Phospholipid transfer protein (PLTP), Gallus gallus

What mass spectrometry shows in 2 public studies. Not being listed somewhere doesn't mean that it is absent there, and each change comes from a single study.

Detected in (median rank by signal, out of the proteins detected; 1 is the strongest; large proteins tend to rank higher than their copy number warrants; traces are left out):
brain: rank 3600 of 6300 (1 study)

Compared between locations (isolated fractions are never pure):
Gallus gallus embryo cells; migrasomes (collagen) vs cell body: 1.7x higher (n=3)
Gallus gallus embryo cells; migrasomes (trypsin) vs cell body: 1.9x higher (n=2)